# Calcium-transporting ATPase (ATP2C1), Sus scrofa

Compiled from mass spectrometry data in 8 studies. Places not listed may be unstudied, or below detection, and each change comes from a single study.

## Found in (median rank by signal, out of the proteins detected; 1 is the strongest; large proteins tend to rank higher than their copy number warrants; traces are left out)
* anterior pituitary cells; #830 of 6400 (1 study)
* pancreatic ductal organoids; #1300 of 8300 (1 study)
* pituitary gland; #1700 of 6400 (1 study)
* granulosa cells; #1400 of 3700 (2 studies, 990 to 1800)
* caudate nucleus; #1800 of 5100 (1 study)
* cerebral cortex; #3200 of 4600 (1 study)
* pancreas; #3900 of 6000 (1 study)

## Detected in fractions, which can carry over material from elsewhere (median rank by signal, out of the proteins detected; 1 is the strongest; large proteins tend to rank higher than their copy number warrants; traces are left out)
* gastric parietal cells, stimulation-associated vesicles; #640 of 2400 (1 study)